Bordetella pertussis BP1506, Exported protein

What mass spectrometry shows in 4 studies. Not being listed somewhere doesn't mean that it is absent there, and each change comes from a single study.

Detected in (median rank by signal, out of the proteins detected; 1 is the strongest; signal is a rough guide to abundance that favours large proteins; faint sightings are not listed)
• cultured cells  no. 610 of 1500 (4 studies, 360 to 650)

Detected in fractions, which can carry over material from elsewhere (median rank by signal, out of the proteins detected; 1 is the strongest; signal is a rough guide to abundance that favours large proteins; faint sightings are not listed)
• cultured cells, culture medium  no. 98 of 710 (1 study)

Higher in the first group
• Bordetella pertussis Tohama I cultured in Steiner-Scholte medium | iron-depleted vs iron-replete medium, wild type | 1.8-fold (n=4)
• TCA-precipitated culture supernatant of Bordetella pertussis Tohama I grown in Stainer-Scholte medium | JN1 rplN 5'-UTR mutant vs wild type | 1.7-fold (n=3)